## Homo sapiens SERPINB3 Serpin B3

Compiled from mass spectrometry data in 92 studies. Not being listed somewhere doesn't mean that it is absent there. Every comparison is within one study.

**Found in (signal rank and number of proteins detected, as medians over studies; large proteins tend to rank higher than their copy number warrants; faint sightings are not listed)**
- upper respiratory tract swabs (Homo sapiens with Severe acute respiratory syndrome coronavirus 2) [#4 of 1200 (1 study)]
- organotypic epidermis [#12 of 6700 (1 study)]
- vagina (microbial community with Homo sapiens) [#7 of 520 (1 study)]
- skin organoid epidermis [#27 of 7100 (1 study)]
- cervix [#19 of 460 (1 study)]
- stratum corneum [#40 of 1800 (2 studies, 24 to 57)]
- esophageal epithelium [#58 of 2500 (1 study)]
- epidermis of skin equivalent [#86 of 3700 (1 study)]
- esophagus [#75 of 2800 (6 studies, 32 to 500)]
- skin epidermis [#24 of 240 (1 study)]
- tumor interstitial fluid [#87 of 2200 (1 study)]
- epidermis [#74 of 1400 (4 studies, 22 to 1300)]
- sweat [#76 of 920 (2 studies, 71 to 80)]
- saliva [#71 of 540 (13 studies, middle half 62 to 130)]
- head and neck squamous cell carcinoma tumor [#350 of 9200 (1 study)]
- dental calculus [#25 of 46 (1 study)]
- dental calculus (microbial community with Homo sapiens) [#36 of 86 (4 studies, 16 to 63)]
- gingival crevicular fluid (Homo sapiens with microbial community) [#190 of 2500 (1 study)]
- buccal epithelial cells [#83 of 440 (1 study)]
- wound fluid [#110 of 750 (1 study)]
- fingerprint skin [#38 of 57 (1 study)]
- saliva (microbial community with Homo sapiens) [#180 of 1200 (2 studies, 140 to 220)]
- ocular surface [#240 of 1600 (1 study)]
- skin [#300 of 2300 (12 studies, middle half 83 to 560)]
- anus [#340 of 2600 (1 study)]
- sputum [#210 of 960 (5 studies, 77 to 530)]
- municipal wastewater influent (microbial community with Homo sapiens) [#650 of 9000 (1 study)]
- gingiva [#320 of 1400 (1 study)]
- SCaBER cells [#630 of 5400 (1 study)]
- exhaled breath condensate (Homo sapiens with Mycobacterium tuberculosis) [#130 of 240 (1 study)]
- exhaled breath condensate [#140 of 270 (1 study)]
- melanoma [#890 of 6100 (2 studies, 760 to 1000)]
- oral squamous cell carcinoma [#940 of 4600 (1 study)]
- oral squamous cell carcinoma tissue [#600 of 1700 (1 study)]
- N/TERT-1 keratinocytes [#1600 of 6900 (1 study)]
- dental plaque (microbial community with Homo sapiens) [#1000 of 2500 (1 study)]
- dermal interstitial fluid [#870 of 1300 (1 study)]
- A431 cells [#1700 of 4400 (1 study)]
- HaCaT cells [#2300 of 6200 (4 studies, 810 to 6000)]
- lung tumor [#2400 of 4700 (1 study)]
- dermal fibroblasts [#3400 of 5900 (1 study)]
- keratinocytes [#3400 of 4900 (1 study)]
- skin tumor [#4100 of 6500 (1 study)]

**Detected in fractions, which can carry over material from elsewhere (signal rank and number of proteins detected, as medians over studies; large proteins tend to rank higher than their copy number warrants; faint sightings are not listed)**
- salivary pellicle, pellicle [#29 of 450 (1 study)]
- dental calculus, insoluble fraction (microbial community with Homo sapiens) [#35 of 290 (1 study)]
- skin, amyloid fibril extract [#170 of 1900 (1 study)]
- wastewater, soluble fraction (Homo sapiens with Sus scrofa with Gallus gallus with Bos taurus with Rattus norvegicus with Mus musculus) [#110 of 620 (1 study)]
- saliva, extracellular vesicles [#150 of 900 (2 studies, 120 to 180)]
- salivary pellicle, 3-min pellicle [#130 of 440 (1 study)]
- keratinocytes, culture medium [#330 of 1600 (1 study)]

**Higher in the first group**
- lesional vs non-lesional skin of psoriasis patients, in laser-microdissected dermis of human skin biopsies: 3.9× (n=8)
- IL-1β vs vehicle control, in human HaCaT keratinocyte cell pellets: 3.6× (n=5)
- lesional vs non-lesional skin of psoriasis patients, in laser-microdissected inner epidermis (excluding stratum corneum) of human skin biopsies: 18× (n=8)
- lesional psoriasis skin vs healthy control skin, in laser-microdissected inner epidermis (excluding stratum corneum) of human skin biopsies: 21× (n=8)
- 1 month after non-surgical periodontal treatment vs before treatment, in saliva of adults with stage III grade C periodontitis: 3× (n=10)
- 6 months after non-surgical periodontal treatment vs before treatment, in saliva of adults with stage III grade C periodontitis: 4.3× (n=10)
- psoriatic lesional skin vs healthy skin, in skin biopsies of human volunteers and psoriasis patients: 45× (n=5)
- lesional vs normally looking skin of psoriasis patients, in skin biopsies of human volunteers and psoriasis patients: 22× (n=5)
- 2 days after wounding vs 1 day after wounding, in full-thickness skin biopsies from leg wounds of healthy older adults: 1.4× (n=14)
- 7 days after wounding vs 1 day after wounding, in full-thickness skin biopsies from leg wounds of healthy older adults: 4.2× (n=14)
- ELX/TEZ/IVA treatment vs baseline before treatment, in sputum of people with cystic fibrosis: 2.1× (n=23)

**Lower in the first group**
- Barrett's esophagus vs normal esophagus, in esophageal biopsies from humans: 22× (n=5)
- day 17 of differentiation vs day 0, in human induced pluripotent stem cells differentiated into keratinocytes in culture: 1.8× (n=5)
- July vs December sampling, in 0.2 µm-filtered soluble fraction of 24-h composite wastewater from the inlets of 10 wastewater treatment plants in Catalonia: 8.4× (n=10)